== yjgQ – Putative transmembrane protein, transport, Klebsiella pneumoniae ==

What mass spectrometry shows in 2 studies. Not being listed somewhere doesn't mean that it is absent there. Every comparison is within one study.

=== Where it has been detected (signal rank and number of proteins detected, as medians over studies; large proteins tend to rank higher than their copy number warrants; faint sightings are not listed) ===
cultured cells: no. 1200 of 2000 (1 study)

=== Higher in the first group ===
PaDBS1R1-sensitive Klebsiella pneumoniae grown in LB medium; PaDBS1R1 (5.8 µmol/L) vs untreated, in sensitive strain: 1.8× (n=3)

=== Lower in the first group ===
PaDBS1R1-resistant Klebsiella pneumoniae grown in LB medium vs PaDBS1R1-sensitive Klebsiella pneumoniae grown in LB medium; resistant vs sensitive strain, both grown with 5.8 µmol/L PaDBS1R1: 1.8× (n=3)